## mycP3 (Mycosin-3), Mycobacterium tuberculosis

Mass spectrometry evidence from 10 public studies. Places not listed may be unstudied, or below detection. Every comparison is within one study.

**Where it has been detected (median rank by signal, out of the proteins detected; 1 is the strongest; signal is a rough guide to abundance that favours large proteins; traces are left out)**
* cultured cells — no. 640 of 2000 (9 studies, middle half 550 to 800)

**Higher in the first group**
* Mycobacterium tuberculosis H37Rv cultures in Sauton's medium; zinc-limited vs zinc-replete medium: 4.2-fold (n=3)
* culture filtrate of Mycobacterium tuberculosis clinical isolate S169 cultures; acid stress pH 4.5 vs pH 6.5: 4.6-fold (n=3)

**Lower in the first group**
* cell lysate of Mycobacterium tuberculosis clinical isolate S169 cultures; acid stress pH 4.5 vs pH 6.5: 1.7-fold (n=3)